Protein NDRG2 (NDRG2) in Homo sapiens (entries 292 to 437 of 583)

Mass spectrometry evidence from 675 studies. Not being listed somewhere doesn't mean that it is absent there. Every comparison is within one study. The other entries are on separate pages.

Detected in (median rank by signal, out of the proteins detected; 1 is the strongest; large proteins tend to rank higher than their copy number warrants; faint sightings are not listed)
SH-SY5Y cells	rank 4000 of 7500 (7 studies, 2300 to 6400)
Caco-2 cells	rank 3400 of 5200 (3 studies, 2100 to 4200)
iPSC-derived neuronal cells	rank 4100 of 7600 (1 study)
cancer cell lines	rank 4000 of 6900 (2 studies, 2900 to 5000)
HT-29 cells	rank 4600 of 9100 (3 studies, 4600 to 5000)
iPSC-derived neural cells	rank 4400 of 8300 (1 study)
VCaP cells	rank 4000 of 7100 (1 study)
THP-1 macrophages (Homo sapiens with Vaccinia virus)	rank 4100 of 7200 (1 study)
OV81.2 cells	rank 4100 of 7200 (1 study)
liver sinusoidal endothelial cells	rank 4000 of 6800 (1 study)
Ewing sarcoma xenograft tumors (Homo sapiens with Mus musculus)	rank 3600 of 5600 (1 study)
VL-17A cells	rank 3800 of 6100 (1 study)
A431 cells	rank 3800 of 6200 (2 studies, 2800 to 4800)
HCT116 cells	rank 4000 of 6800 (12 studies, middle half 2900 to 5100)
BE(2)-C cells	rank 3600 of 5400 (2 studies, 2300 to 4900)
pleura	rank 3600 of 5500 (1 study)
induced hepatocytes	rank 3700 of 5900 (1 study)
A375R cells	rank 3700 of 5600 (1 study)
DLD-1 cells	rank 4800 of 9300 (2 studies, 4000 to 5500)
HEK293 Flp-In cells	rank 4600 of 8400 (1 study)
MIA PaCa-2 cells	rank 4100 of 6800 (3 studies, 3300 to 5100)
peripheral blood mononuclear cells	rank 4100 of 6600 (1 study)
CD34+ hematopoietic stem/progenitor cells	rank 4200 of 7000 (1 study)
Jurkat cells	rank 4400 of 7500 (8 studies, middle half 3800 to 4700)
stem cell-derived cerebral organoids	rank 3800 of 5600 (1 study)
KYSE-270 cells	rank 4700 of 8300 (1 study)
patient-derived tumoroids	rank 4200 of 6600 (1 study)
WM239A cells	rank 4400 of 7200 (1 study)
MDA-MB-231 cells	rank 4300 of 6600 (2 studies, 4000 to 4500)
NALM-6 cells	rank 4700 of 8100 (1 study)
THP-1 cells	rank 4200 of 6200 (4 studies, 2400 to 4800)
SK-N-BE(2) cells	rank 4700 of 7600 (1 study)
LS1034 cells	rank 4800 of 7900 (1 study)
LPS141 cells	rank 4400 of 6600 (1 study)
BT-549 cells	rank 4600 of 7000 (1 study)
NCI-H660 cells	rank 5300 of 9500 (1 study)
MEL202 R625G-DEG cells	rank 4900 of 7900 (1 study)
Flp-In 293 cells	rank 4800 of 7700 (1 study)
embryonic stem cells	rank 5300 of 9000 (3 studies, 3100 to 6000)
iPSC-derived neurons	rank 5000 of 8100 (3 studies, 2800 to 5200)
neural stem cells	rank 5200 of 8400 (2 studies, 4500 to 5900)
SaOS-2 cells	rank 4800 of 7000 (1 study)
Merkel cell carcinoma xenograft tumor (Homo sapiens with Mus musculus)	rank 6000 of 11000 (1 study)
A549 cells	rank 5300 of 8100 (5 studies, 3100 to 6400)
A375 cells	rank 5300 of 8100 (3 studies, 1500 to 5600)
A-498 cells	rank 5100 of 7400 (1 study)
293T cells	rank 5200 of 7600 (1 study)
Huh7 cells (Homo sapiens with Severe acute respiratory syndrome coronavirus 2)	rank 5200 of 7600 (1 study)
293T cells (Homo sapiens with Severe acute respiratory syndrome coronavirus 2)	rank 5200 of 7600 (1 study)
BT-20 cells	rank 5600 of 8100 (1 study)
SK-MEL-28 cells	rank 6500 of 11000 (1 study)
SK-MEL-2 cells	rank 5600 of 8000 (1 study)
foreskin fibroblasts	rank 6000 of 9000 (1 study)
1321N1 cells	rank 6600 of 11000 (1 study)
D283 Med cells	rank 6400 of 9600 (1 study)

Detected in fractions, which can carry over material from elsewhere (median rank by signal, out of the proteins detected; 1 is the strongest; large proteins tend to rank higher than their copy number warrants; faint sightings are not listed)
spinal cord, synaptoneurosomes	rank 220 of 5500 (1 study)
angular gyrus, Sarkosyl-soluble fraction	rank 220 of 4000 (1 study)
cerebral cortex, synaptosomes	rank 110 of 840 (1 study)
brain, extracellular vesicles	rank 200 of 2400 (2 studies, 160 to 250)
brain, extracellular matrix	rank 140 of 1200 (1 study)
frontal cortex, aggregate-depleted supernatant	rank 170 of 1500 (1 study)
prefrontal cortex, extracellular vesicles	rank 130 of 820 (1 study)
prefrontal cortex, small extracellular vesicles	rank 96 of 440 (1 study)
brain, total lysate	rank 160 of 1100 (1 study)
hippocampus, RIPA buffer extract	rank 330 of 4200 (1 study)
angular gyrus, sarkosyl-insoluble fraction	rank 540 of 7500 (1 study)
frontal cortex, high-speed pellet	rank 210 of 1100 (1 study)
substantia nigra, synaptosomes	rank 220 of 1100 (1 study)
cerebral cortex, synaptoneurosomes	rank 540 of 5400 (1 study)
caudate nucleus, extracellular vesicles	rank 220 of 840 (1 study)
prefrontal cortex, large extracellular vesicles	rank 250 of 1100 (1 study)
white matter, extracellular vesicles	rank 470 of 3500 (1 study)
cerebrospinal fluid, bead-enriched fraction	rank 340 of 1500 (1 study)
primary hepatocytes, culture medium	rank 260 of 870 (1 study)
hippocampus, lysis buffer extract	rank 580 of 4300 (1 study)
brain white matter, myelin	rank 600 of 4600 (1 study)
substantia nigra, neuromelanin granules	rank 380 of 1800 (1 study)
retina, RIPA buffer extract	rank 640 of 4600 (1 study)
liver, RIPA-soluble fraction	rank 460 of 2200 (1 study)
cerebral cortex, microvessels	rank 840 of 6100 (1 study)
liver, low-speed pellet	rank 660 of 3600 (1 study)
retina, lysis buffer extract	rank 730 of 4400 (1 study)
glioblastoma cells, culture medium	rank 620 of 2300 (1 study)
liver, microsomes	rank 830 of 3800 (1 study)
retinal pigment epithelium, mitochondria-enriched fraction	rank 990 of 4100 (1 study)
neuroblastoma xenograft, plasma membrane	rank 1300 of 4400 (1 study)

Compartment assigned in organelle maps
cytosol	U2OS cells, Flp-In 293 cells, HEK293 cells, iPSC-CMs

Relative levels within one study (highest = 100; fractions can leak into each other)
autonomic ganglia cancer cell lines 100, large intestine cancer cell lines 83, stomach cancer cell lines 72, bone cancer cell lines 68, down to thyroid cancer cells 2
HCC70 cells 100, LCC2 cells 67, HCC1954 cells 64, MCF7 cells 53, down to BT-549 cells 21
T47D cells 100, SUM149PT cells 83, MCF7 cells 76, MDA-MB-157 cells 75, down to HCC38 cells 28
hepatocytes 100, Kupffer cells 9, liver sinusoidal endothelial cells 1
OCI-AML2 cells 100, MOLM-13 cells 41, THP-1 cells 16, SET-2 cells 15, down to HEL92.1.7 cells 5
MOLT-16 cells 100, MOLT-17 cells 95, CCRF-HSB-2 cells 88, A3 cells 78, down to MHH-CALL-4 cells 16
SK-N-AS cells 100, HEK293T cells 67, CAL-33 cells 58, Jurkat cells 32
Hep3B cells 100, HuH-1 cells 81, Huh7 cells 79, HuH-6 cells 75, down to HLE cells 9
K562 cells 100, A431 cells 66, Jurkat cells 48, SK-MEL-2 cells 42, down to SK-MEL-147 cells 16
SW1990 cells 100, MIA PaCa-2 cells 33, HPAC cells 3
LNCaP cells 100, HepG2 cells 75, U2OS cells 56, K562 cells 51, down to MCF7 cells 2
Hep3B cells 100, HuH-1 cells 82, Huh7 cells 79, Huh-6 cells 75, down to HLE cells 9
KURAMOCHI cells 100, CaOV3 cells 69, NIH:OVCAR-3 cells 65, IGROV1 cells 54, down to A2780 cells 22
fractions of HEK293T cells: REEP5-positive ER membrane vesicles 100, whole 52, microsomes 40

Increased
vemurafenib (24 h) vs untreated, in human A375 melanoma cells: 2.1-fold (n=3)
DZNep vs vehicle, mock-infected, in primary normal human bronchial epithelial cells (NHBE) grown in culture: 1.8-fold (n=6)
SARS-CoV infection vs mock, both vehicle-treated, in primary normal human bronchial epithelial cells (NHBE) grown in culture: 2.4-fold (n=6)
day 120 vs day 0 of differentiation, in human cerebral organoids derived from stem cells: 2-fold (n=4)
differentiated cells vs stem cells, in differentiated epithelial cells of human colon organoids grown in vitro vs stem cells of human colon organoids grown in vitro: 1.7-fold (n=3)
cortical organoids (IDMA medium) vs undifferentiated iPSCs, in 10-week cortical organoids differentiated from human induced pluripotent stem cells vs human induced pluripotent stem cells (UCLiOO017-A-1 line): 6.9-fold (n=3)
cortical organoids (BrainPhys medium) vs undifferentiated iPSCs, in 10-week cortical organoids differentiated from human induced pluripotent stem cells vs human induced pluripotent stem cells (UCLiOO017-A-1 line): 3.2-fold (n=3)
14 days of differentiation (PBS) vs undifferentiated, in human neural stem cells differentiated in culture for 14 days vs human neural stem cells in culture: 2.7-fold (n=3)
30 days of differentiation vs undifferentiated stem cells, in human neocortex-derived neuroepithelial stem cell cultures: 67-fold (n=3)
60 days of differentiation vs undifferentiated stem cells, in human neocortex-derived neuroepithelial stem cell cultures: 98-fold (n=3)
90 days of differentiation vs undifferentiated stem cells, in human neocortex-derived neuroepithelial stem cell cultures: 170-fold (n=3)
120 days of differentiation vs undifferentiated stem cells, in human neocortex-derived neuroepithelial stem cell cultures: 15-fold (n=2)
rosiglitazone vs solvent control, in adipocytes differentiated in culture from stromal vascular fraction cells of human subcutaneous adipose tissue: 3-fold (n=7)
embryoid bodies vs iPSCs, in embryoid bodies differentiated from human hi12 iPSCs vs human hi12 induced pluripotent stem cells: 1.6-fold (n=3)
embryoid body differentiation vs undifferentiated stem cells, in embryoid bodies differentiated from human HS980 embryonic stem cells vs human HS980 embryonic stem cells: 1.5-fold (n=3)
IFNα2a vs untreated, in USP18 knockout, in human HAP1 cells: quantified only in KO + IFN (n=3)
gefitinib-resistant HCC827/GR vs parental HCC827, in human HCC827 lung adenocarcinoma cells: quantified only in GR resistant (n=3)
E326K GCase overexpression vs empty vector, in human Flp-In T-REx HEK293 cells inducibly expressing V5-FLAG-tagged GCase or empty vector: 1.5-fold (n=2)
L444P GCase overexpression vs empty vector, in human Flp-In T-REx HEK293 cells inducibly expressing V5-FLAG-tagged GCase or empty vector: 1.6-fold (n=2)
14 days on 3D PDMS scaffolds vs day 0, in CD34-positive hematopoietic stem cells from mobilized peripheral blood of healthy donors, expanded in vitro: 1.7-fold (n=4)
testosterone, follistatin and myokine cocktail combined vs untreated, in human embryonic stem cell-derived skeletal muscle myotubes (GENEA016 line) differentiated in culture: 3.1-fold (n=3)
follistatin vs untreated, in human embryonic stem cell-derived skeletal muscle myotubes (GENEA016 line) differentiated in culture: 2.6-fold (n=3)
sodium butyrate plus IL-5 (5 days) vs undifferentiated, in human HL-60 clone 15 cells: quantified only in Butyrate + IL-5 (n=4)
Ngn2-induced neurons (18 days) vs hiPSCs, in human hiPSC-derived Ngn2-induced neurons vs human hiPSCs: 2.1-fold (n=2)
day 2 vs day 0 of neuronal differentiation, in H9 human embryonic stem cells differentiating into induced neurons by NGN2 induction: 2.3-fold (n=2)
day 4 vs day 0 of neuronal differentiation, in H9 human embryonic stem cells differentiating into induced neurons by NGN2 induction: 2.9-fold (n=2)
day 6 vs day 0 of neuronal differentiation, in H9 human embryonic stem cells differentiating into induced neurons by NGN2 induction: 2.6-fold (n=2)
day 8 vs day 0 of neuronal differentiation, in H9 human embryonic stem cells differentiating into induced neurons by NGN2 induction: 1.9-fold (n=2); this study has 2 more such comparisons
iPSC 201B7 vs parental dermal fibroblasts, in human induced pluripotent stem cells 201B7 vs human dermal fibroblasts HDF1388 in culture: quantified only in iPSC (n=3)
day 60 vs day 5 of maturation, cTnC D65A mutant, in human iPSC-derived cardiomyocytes: 1.8-fold (n=3)
day 17 of differentiation vs day 0, in human induced pluripotent stem cells differentiated into keratinocytes in culture: 3.2-fold (n=5)
day 3 vs day 0 of doxycycline-induced NGN3 differentiation, in human NGN3-inducible iPSC-derived neurons (NGN3m line) differentiated in culture: 2.9-fold (n=3)
basal-out suspension culture vs Matrigel culture, both in differentiation medium for 6 days, in human jejunal enteroids derived from adult stem cells: 2.8-fold (n=4)
PMA vs untreated, in SNORD127-inactivated cells, in human K562 cells with SNORD127 gene inactivated: 2.1-fold (n=3)
PMA vs untreated, in SNORD98-inactivated cells, in human K562 cells with SNORD98 gene inactivated: 1.7-fold (n=4)
PMA vs untreated, in SNORD91A-inactivated cells, in human K562 cells with SNORD91A gene inactivated: 2.3-fold (n=4)
ATP6V1E1 knockdown vs non-targeting control, in lysosomes isolated by Lyso-IP from human K562 CRISPRi cells (total lysosomal extract): 3.7-fold (n=3)
chromophobe renal cell carcinoma tumour vs adjacent healthy kidney tissue, in adjacent non-tumour kidney tissue from patients with chromophobe renal cell carcinoma: 3.8-fold (n=10)
differentiation day 1 (24 h) vs proliferating myoblasts (day -1), in immortalized human KM155C25 skeletal muscle satellite cells: 2.2-fold (n=3)
differentiation day 2 (48 h) vs proliferating myoblasts (day -1), in immortalized human KM155C25 skeletal muscle satellite cells: 4.2-fold (n=3)
differentiation day 3 (72 h) vs proliferating myoblasts (day -1), in immortalized human KM155C25 skeletal muscle satellite cells: 3.8-fold (n=3)
differentiation day 4 (96 h) vs proliferating myoblasts (day -1), in immortalized human KM155C25 skeletal muscle satellite cells: 3.7-fold (n=3)
hepatocellular carcinoma vs intrahepatic cholangiocarcinoma on normal liver, in fresh-frozen tumour tissue from patients with liver or bile duct cancers: 6.8-fold (n=6)
LNCaP prostate cancer cells vs benign RWPE-1 cells, both in MEM, in human LNCaP prostate cancer cells vs human RWPE-1 benign prostate epithelial cells: 4.5-fold (n=3)
day 15 of differentiation vs day 0, wild type, in human LUHMES cells differentiated towards neurons in culture: 5.6-fold (n=3)